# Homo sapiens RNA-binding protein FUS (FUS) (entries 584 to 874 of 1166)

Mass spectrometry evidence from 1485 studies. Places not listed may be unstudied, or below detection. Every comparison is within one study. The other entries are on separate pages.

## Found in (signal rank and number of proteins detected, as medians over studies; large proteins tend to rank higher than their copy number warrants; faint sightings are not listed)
- CD34+ hematopoietic stem/progenitor cells	rank 1100 of 7000 (1 study)
- A549-ACE2 cells	rank 1000 of 5700 (3 studies, 280 to 1500)
- blood serum	rank 490 of 1300 (1 study)
- ovarian clear cell carcinoma cells	rank 1100 of 6100 (1 study)
- buccal epithelial cells	rank 290 of 440 (1 study)
- esophagus	rank 720 of 2800 (4 studies, 590 to 1200)
- JSQ-3 cells	rank 780 of 3300 (1 study)
- H1792 cells	rank 740 of 2900 (1 study)
- maternal-fetal contact region	rank 480 of 1200 (1 study)
- OECM-1 cells	rank 1100 of 6700 (1 study)
- intermediate monocytes	rank 890 of 4100 (1 study)
- urinary bladder	rank 770 of 3100 (2 studies, 560 to 970)
- 92-1 cells	rank 750 of 2900 (1 study)
- pancreatic tumor	rank 990 of 5100 (4 studies, 760 to 1100)
- bone marrow mesenchymal stromal cells	rank 980 of 4800 (2 studies, 780 to 1200)
- Hs68 cells	rank 480 of 1200 (1 study)
- internal thoracic artery endothelial cells	rank 780 of 3000 (1 study)
- activated CD4+ T cells	rank 840 of 3400 (1 study)
- CHME3 cells	rank 880 of 3800 (1 study)
- umbilical cord blood	rank 670 of 2200 (1 study)
- SUIT-2.028 cells	rank 600 of 1700 (1 study)
- SeAx cells	rank 840 of 3500 (1 study)
- HFFF-TERT fibroblasts (Homo sapiens with Human betaherpesvirus 5)	rank 1200 of 7000 (2 studies, 920 to 1500)
- urothelial tumoroids	rank 900 of 3800 (1 study)
- SNU-423 cells	rank 1200 of 6600 (1 study)
- skin mast cells	rank 790 of 2900 (1 study)
- alveolar type 2 epithelial cells	rank 750 of 2600 (1 study)
- KM12 cells	rank 1100 of 5500 (2 studies, 300 to 1900)
- ventricular zone	rank 750 of 2600 (1 study)
- amniotic fluid cells	rank 770 of 2700 (1 study)
- RT-112 cells	rank 760 of 2600 (2 studies, 180 to 1300)
- iPSC-derived myoblasts	rank 1100 of 5700 (1 study)
- lymphoblastoid cells	rank 900 of 3600 (2 studies, 360 to 1400)
- urothelial tumor cells	rank 910 of 3700 (1 study)
- fibroblasts (Homo sapiens with human cytomegalovirus)	rank 1200 of 6600 (1 study)
- adrenal gland	rank 1200 of 6300 (3 studies, 570 to 3400)
- bone marrow stromal stem cells	rank 910 of 3700 (1 study)
- myotubes	rank 760 of 2500 (3 studies, 280 to 1400)
- thyroid gland	rank 950 of 4000 (3 studies, 300 to 1200)
- giant cell tumor of bone cells	rank 1300 of 7000 (1 study)
- MCF7 and T47D cells	rank 1300 of 7400 (1 study)
- gastric tumor tissue immune cells	rank 610 of 1600 (1 study)
- MKN45 cells	rank 750 of 2400 (1 study)
- keratinocytes	rank 980 of 4100 (6 studies, 220 to 1100)
- VL-17A cells	rank 1200 of 6100 (1 study)
- duodenum	rank 520 of 1200 (1 study)
- femoral artery	rank 930 of 3600 (1 study)
- mammary epithelial and breast cancer cell lines	rank 1000 of 4300 (1 study)
- fibroblasts (Homo sapiens with Murine respirovirus)	rank 1300 of 7300 (1 study)
- small airway	rank 800 of 2600 (1 study)
- dorsolateral prefrontal cortex	rank 840 of 2800 (1 study)
- UMRC-2 cells	rank 770 of 2400 (1 study)
- kidney tubular epithelial cells	rank 1500 of 9200 (1 study)
- UPMM2 cells	rank 860 of 3000 (1 study)
- A1847 cells	rank 1000 of 4400 (1 study)
- SW1710 cells	rank 800 of 2500 (1 study)
- paraganglioma	rank 930 of 3500 (1 study)
- adipose tissue mast cells	rank 870 of 3000 (1 study)
- white matter	rank 960 of 3600 (3 studies, 750 to 1300)
- renal proximal tubular epithelial cells (Homo sapiens with BK polyomavirus)	rank 1400 of 7500 (1 study)
- valve interstitial cells	rank 1400 of 7600 (1 study)
- trigeminal ganglion	rank 760 of 2300 (1 study)
- 3D intestinal model	rank 520 of 1100 (1 study)
- glomerulus	rank 690 of 1800 (4 studies, 600 to 1400)
- granulosa cells	rank 1000 of 4000 (4 studies, 340 to 1400)
- HFFF2 cells (Homo sapiens with Human betaherpesvirus 5)	rank 1300 of 6800 (1 study)
- cerebellar cortex	rank 630 of 1500 (1 study)
- HaCaT cells	rank 780 of 2300 (10 studies, middle half 300 to 1000)
- heart	rank 1100 of 4200 (3 studies, 1000 to 1500)
- dental pulp stem cells	rank 1100 of 4400 (1 study)
- skin	rank 920 of 3200 (10 studies, middle half 840 to 1500)
- tumor interstitial fluid	rank 780 of 2200 (1 study)
- epithelium overlying fibroblastic foci	rank 820 of 2500 (1 study)
- HCC38 cells	rank 510 of 960 (1 study)
- cardiac fibroblasts	rank 930 of 3200 (2 studies, 650 to 1200)
- colorectal cancer organoids	rank 1300 of 6200 (3 studies, 850 to 1500)
- OCI-Ly1 cells	rank 1500 of 7900 (1 study)
- VM-Cub-1 cells	rank 810 of 2400 (1 study)
- IMR-90 cells	rank 1400 of 7500 (1 study)
- renal proximal tubular epithelial cells	rank 1400 of 7500 (1 study)
- N/TERT keratinocytes	rank 1200 of 4700 (1 study)
- blood neutrophils	rank 1100 of 4000 (7 studies, 650 to 1600)
- mitral valve	rank 920 of 3000 (1 study)
- nasal epithelium ALI culture (Homo sapiens with Severe acute respiratory syndrome coronavirus 2)	rank 1100 of 4300 (1 study)
- HFFF2 cells	rank 1400 of 6700 (1 study)
- kidney	rank 940 of 3100 (8 studies, middle half 600 to 1200)
- trophoblast stem cells	rank 1100 of 4400 (1 study)
- neutrophils	rank 920 of 2900 (5 studies, 530 to 2600)
- cortical plate	rank 870 of 2600 (1 study)
- NCI-H929 cells	rank 1600 of 8500 (1 study)
- ReN-derived astrocytes	rank 830 of 2300 (1 study)
- HepaRG cells	rank 820 of 2200 (3 studies, 500 to 870)
- testis	rank 1100 of 3900 (2 studies, 890 to 1300)
- HBLAK cells	rank 860 of 2400 (1 study)
- macrophages	rank 1100 of 3900 (1 study)
- striatum	rank 510 of 840 (1 study)
- iPSC-derived macrophages	rank 1200 of 4500 (4 studies, 340 to 2300)
- bronchial epithelial cells	rank 1200 of 4600 (2 studies, 840 to 1500)
- bone marrow mesenchymal stem cells	rank 1300 of 5500 (2 studies, 1000 to 1600)
- exocrine pancreas parenchyma	rank 880 of 2500 (1 study)
- pancreas	rank 1100 of 3600 (6 studies, 560 to 1200)
- JJN-3 cells	rank 1700 of 8400 (1 study)
- SiHa cells (Homo sapiens with Human papillomavirus type 16)	rank 1100 of 3900 (1 study)
- bronchial epithelial cells (Homo sapiens with Severe acute respiratory syndrome coronavirus 2)	rank 1300 of 5400 (1 study)
- bone marrow plasma cells	rank 1300 of 4900 (2 studies, 1000 to 1500)
- nasal epithelium ALI culture	rank 1200 of 4300 (1 study)
- pancreatic neuroendocrine neoplasm	rank 1500 of 7000 (1 study)
- lateral ganglionic eminence	rank 510 of 770 (1 study)
- placental villi (Homo sapiens with Zika virus)	rank 1000 of 3200 (1 study)
- gingiva	rank 700 of 1400 (1 study)
- medial ganglionic eminence	rank 510 of 760 (1 study)
- middle temporal gyrus	rank 1100 of 3200 (1 study)
- sensorimotor cortex	rank 1100 of 3200 (1 study)
- skin organoid epidermis	rank 1600 of 7100 (1 study)
- colon mucosa	rank 1200 of 3700 (4 studies, 680 to 2700)
- placental villi	rank 1100 of 3200 (1 study)
- air-liquid interface bronchial epithelial cultures (Homo sapiens with Rhinovirus C)	rank 820 of 1900 (1 study)
- osteoblasts	rank 1600 of 7100 (1 study)
- temporal cortex	rank 1300 of 4800 (2 studies, 1200 to 1400)
- urothelial cells (Homo sapiens with BK polyomavirus)	rank 1600 of 7500 (1 study)
- foreskin fibroblasts	rank 1400 of 5100 (2 studies, 570 to 2100)
- urothelial cells	rank 1700 of 7500 (1 study)
- pancreatic stroma	rank 860 of 2000 (1 study)
- monocytes (Homo sapiens with Zika virus)	rank 1000 of 2800 (1 study)
- anus	rank 980 of 2600 (1 study)
- aortic valve	rank 1200 of 3800 (1 study)
- bronchial epithelial cells (Homo sapiens with Severe acute respiratory syndrome-related coronavirus)	rank 1400 of 5400 (1 study)
- follicular fluid	rank 610 of 980 (1 study)
- hepatocyte spheroids	rank 1100 of 3200 (3 studies, 1000 to 1900)
- K029A cells	rank 1600 of 6600 (1 study)
- skeletal muscle myotubes	rank 1200 of 3400 (2 studies, 950 to 1400)
- sonicate fluid	rank 1000 of 2700 (1 study)
- peripheral blood mononuclear cells	rank 1500 of 5900 (5 studies, 79 to 3400)
- occipital cortex	rank 1200 of 3800 (1 study)
- brain	rank 1400 of 4900 (4 studies, 540 to 2200)
- myoblasts (Homo sapiens with Zika virus)	rank 1200 of 3300 (1 study)
- gastric tumor tissue	rank 780 of 1500 (1 study)
- olfactory mucosa	rank 1200 of 3300 (1 study)
- HCCLM3 cells	rank 1500 of 5800 (1 study)
- cerebral cortex	rank 1200 of 3700 (5 studies, 520 to 2500)
- leukocytes	rank 600 of 880 (1 study)
- substantia nigra	rank 1400 of 5000 (2 studies, 1400 to 1500)
- endometrial stromal cells	rank 720 of 1300 (1 study)
- right atrial appendage	rank 1300 of 3900 (1 study)
- cancer cell lines	rank 1700 of 6900 (2 studies, 800 to 2600)
- coronary artery	rank 610 of 880 (1 study)
- adipocytes	rank 1100 of 3000 (1 study)
- Tig120 fibroblasts	rank 1200 of 3500 (1 study)
- placenta	rank 820 of 1600 (3 studies, 570 to 850)
- LNCaP AI cells	rank 1700 of 6700 (1 study)
- olfactory bulb	rank 1100 of 2700 (1 study)
- HFFF-TERT fibroblasts	rank 1700 of 6900 (2 studies, 1600 to 1800)
- iPSC-derived microglia	rank 1400 of 4800 (4 studies, 360 to 1600)
- mesangial cells	rank 1700 of 6800 (1 study)
- myoblasts	rank 1100 of 2700 (2 studies)
- tubulointerstitium	rank 750 of 1300 (1 study)
- RERF-LC-KJ cells	rank 1200 of 3300 (1 study)
- prefrontal cortex	rank 1500 of 5100 (2 studies, 820 to 2200)
- dermal interstitial fluid	rank 760 of 1300 (1 study)
- HFFF-TERT fibroblasts (Homo sapiens with Vaccinia virus)	rank 1800 of 6900 (2 studies, 1700 to 1900)
- uterine fluid	rank 1100 of 2400 (1 study)
- neuroepithelial stem cells	rank 1200 of 3200 (1 study)
- NCH82 cells	rank 1100 of 2600 (1 study)
- interventricular septum	rank 1600 of 5400 (1 study)
- left atrial appendage	rank 1000 of 2200 (1 study)
- exocrine pancreas	rank 1600 of 5800 (2 studies, 1200 to 2100)
- left ventricle	rank 1700 of 6100 (2 studies, 940 to 2400)
- frontal cortex	rank 1400 of 3900 (4 studies, 770 to 2300)
- esophageal epithelium	rank 1100 of 2500 (1 study)
- QBI-293 cells	rank 1800 of 7000 (1 study)
- decidua	rank 950 of 1900 (1 study)
- meningioma	rank 1000 of 2100 (1 study)
- intestinal organoid monolayers (Homo sapiens with microbial community)	rank 1700 of 6300 (1 study)
- dermal microvascular endothelial cells	rank 1800 of 6700 (2 studies, 320 to 3300)
- QH cells	rank 1300 of 3500 (1 study)
- hippocampus	rank 1400 of 4200 (3 studies, 1200 to 3300)
- Huh-7 Lunet cells	rank 1200 of 2700 (1 study)
- liver spheroids	rank 1400 of 3700 (2 studies, 900 to 1800)
- hepatic progenitor cells	rank 1300 of 3400 (1 study)
- NUGC-4 cells	rank 1100 of 2300 (1 study)
- nasal mucosa	rank 1400 of 4000 (1 study)
- drain fluid	rank 890 of 1500 (1 study)
- HaCaT cells (Homo sapiens with Human alphaherpesvirus 1)	rank 1800 of 5800 (1 study)
- KM12C cells	rank 1900 of 6800 (1 study)
- primary hepatocytes	rank 1700 of 5400 (2 studies, 1100 to 2300)
- thoracic aorta	rank 1900 of 6800 (1 study)
- liver	rank 1600 of 4700 (15 studies, middle half 630 to 2200)
- visceral adipose tissue	rank 940 of 1600 (1 study)
- pancreatic tumor stroma	rank 1100 of 1900 (1 study)
- UPMD2 cells	rank 1400 of 3200 (1 study)
- muscle-tendon tissue	rank 1300 of 3000 (1 study)
- meibomian gland carcinoma cells	rank 1500 of 3800 (1 study)
- SGBS preadipocytes	rank 1300 of 2600 (1 study)
- germinal vesicle oocytes	rank 1900 of 6000 (1 study)
- podocytes	rank 1300 of 2700 (2 studies, 1200 to 1400)
- iPSC-derived cardioids	rank 1700 of 4600 (1 study)
- carotid atherosclerotic plaque	rank 1000 of 1600 (1 study)
- stratum corneum	rank 1500 of 3500 (1 study)
- alveoli	rank 960 of 1400 (1 study)
- SCaBER cells	rank 1900 of 5400 (1 study)
- KM12SM cells	rank 2100 of 6700 (1 study)
- parietal cortex	rank 1600 of 3700 (1 study)
- intestinal epithelial cell monolayers	rank 1900 of 5500 (1 study)
- infrarenal aorta	rank 1300 of 2300 (1 study)
- T2 cells	rank 1800 of 4700 (1 study)
- seminal vesicle	rank 1100 of 1800 (1 study)
- skeletal muscle	rank 1500 of 3000 (9 studies, middle half 1300 to 2100)
- skeletal muscle fibers	rank 1200 of 1800 (2 studies, 1100 to 1300)
- differentiated neurons	rank 1500 of 3200 (1 study)
- kidney cortex	rank 1600 of 3100 (3 studies, 440 to 1700)
- ascending colon	rank 1400 of 2300 (1 study)
- skin-derived mast cells	rank 1800 of 4100 (1 study)
- lung microvascular endothelial cells	rank 2000 of 4600 (1 study)
- thyroid	rank 1300 of 1900 (3 studies, 380 to 1300)
- soleus muscle	rank 1700 of 3600 (1 study)
- tear fluid	rank 1600 of 3100 (3 studies, 1500 to 1700)
- heart left ventricle	rank 2200 of 5500 (3 studies, 1900 to 2600)
- temporal lobe	rank 1800 of 3800 (1 study)
- hepatocytes	rank 2000 of 4100 (7 studies, 1100 to 2500)
- synovial membrane	rank 2600 of 7000 (1 study)
- bronchoalveolar lavage fluid	rank 1800 of 3300 (2 studies, 990 to 2600)
- induced hepatocytes	rank 2500 of 5900 (1 study)
- jejunal enteroids	rank 2700 of 6700 (1 study)
- myospheres	rank 1700 of 2500 (1 study)
- cultured breast cell line	rank 2900 of 6900 (1 study)
- brainstem	rank 2200 of 4000 (1 study)
- HFF cells infected with parasites (Toxoplasma gondii with Homo sapiens)	rank 2200 of 4000 (1 study)
- myocardium	rank 2700 of 6000 (1 study)
- hepatocyte-like cells	rank 2000 of 3300 (1 study)
- WI-38 cells	rank 1700 of 2500 (1 study)
- right atrium	rank 2600 of 5200 (2 studies, 2500 to 2600)
- HFFF-TERT fibroblasts (Homo sapiens with human cytomegalovirus)	rank 2800 of 5800 (1 study)
- jejunal mucosa	rank 3000 of 6400 (1 study)
- left atrium	rank 2700 of 5300 (1 study)
- kidney tubulointerstitium	rank 3100 of 6800 (1 study)
- pleura	rank 2900 of 5500 (1 study)
- entorhinal cortex	rank 2800 of 4800 (1 study)
- ileum	rank 2400 of 3500 (1 study)
- 3D bone model	rank 2300 of 3300 (1 study)
- THP-1 macrophages (Homo sapiens with Vaccinia virus)	rank 3400 of 7200 (1 study)
- cultured adipocytes	rank 3300 of 6000 (1 study)
- jejunal enterocytes	rank 3500 of 6200 (1 study)
- perirhinal cortex	rank 3300 of 4900 (1 study)
- placenta barrier model	rank 4000 of 7000 (1 study)

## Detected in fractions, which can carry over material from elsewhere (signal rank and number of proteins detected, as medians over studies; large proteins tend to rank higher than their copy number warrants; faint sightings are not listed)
- HEK293T cells, FUS droplets	rank 1 of 2400 (1 study)
- REH cells, nucleus	rank 14 of 1400 (1 study)
- HEK293 cells, exported nanoparticle-condensate complexes	rank 23 of 2500 (1 study)
- Jurkat cells, nucleus	rank 30 of 1900 (1 study)
- HEK293 cells, nucleus	rank 26 of 1200 (1 study)
- U2OS cells, nucleus	rank 44 of 2300 (2 studies, 39 to 49)
- HAP1 cells, nucleus	rank 46 of 2400 (1 study)
- HEK293F cells, nucleus	rank 75 of 5100 (1 study)
- A549 cells, nucleus	rank 54 of 1500 (1 study)
- MDS-L cells, nucleus	rank 69 of 2400 (1 study)
- naive pluripotent stem cells, chromatin	rank 110 of 5600 (1 study)
- KU812 cells, RNA-binding proteome	rank 57 of 1400 (1 study)
- MDA-MB-231 cells, nucleus	rank 110 of 4600 (1 study)
- kidney organoids, cellular fraction	rank 100 of 4100 (1 study)
- 1411H cells, culture medium	rank 51 of 990 (1 study)
- HEK293T cells, polyG inclusions	rank 40 of 520 (1 study)
- HEK293F cells, sucrose cushion pellet	rank 83 of 2000 (1 study)
- rhabdomyosarcoma cells, membranes	rank 130 of 4500 (1 study)
- SU-DHL-5 cells, chromatin	rank 120 of 3400 (1 study)
- BEAS-2B cells, nucleus	rank 130 of 3600 (1 study)
- HD-MB03 cells, nucleus	rank 100 of 2200 (1 study)
- kidney organoids, extracellular matrix	rank 140 of 3500 (1 study)
- U2OS cells, chromatin	rank 160 of 3600 (2 studies, 43 to 270)
- KBM-7 cells, chromatin	rank 150 of 3200 (1 study)
- mammary epithelial cells, ribosomes	rank 85 of 880 (1 study)
- BLaER1 cells, chromatin	rank 200 of 4800 (1 study)
- RPE1 cells, DNA-protein cross-links	rank 150 of 2200 (1 study)
- HCT116 cells, nucleoli	rank 99 of 970 (1 study)
- HEK293 cells, nucleoplasm	rank 200 of 3700 (2 studies, 45 to 360)
- glioblastoma cells, mitochondria-associated membranes	rank 290 of 7500 (1 study)
- HL-60 cells, SMA-resistant membranes	rank 130 of 1400 (1 study)
- tumoroids, culture medium	rank 97 of 760 (1 study)
- KG-1a cells, SMA-resistant membranes	rank 180 of 2700 (1 study)
- OE21 cells, culture medium	rank 130 of 1200 (1 study)
- brain tumor, extracellular matrix	rank 72 of 340 (1 study)
- U2OS cells, SDS-insoluble fraction	rank 130 of 1000 (1 study)
- pancreatic cancer stem cells, culture medium	rank 160 of 1400 (1 study)
- HEK293F cells, microsomes	rank 260 of 3500 (1 study)
- HEK293 cells, Sarkosyl-soluble fraction	rank 260 of 3300 (1 study)
- HEK293 cells, chromatin	rank 310 of 4500 (1 study)
- cerebellum, extracellular matrix	rank 91 of 390 (1 study)
- Kelly cells, culture medium	rank 120 of 690 (1 study)
- pancreatic cancer cells, culture medium	rank 180 of 1300 (1 study)
- NB-19 cells, culture medium	rank 130 of 750 (1 study)
- spinal microtissues, culture medium	rank 140 of 830 (1 study)
- HEK293T cells, microsomes	rank 420 of 6400 (1 study)
- colorectal cancer cell lines, culture medium	rank 340 of 4100 (1 study)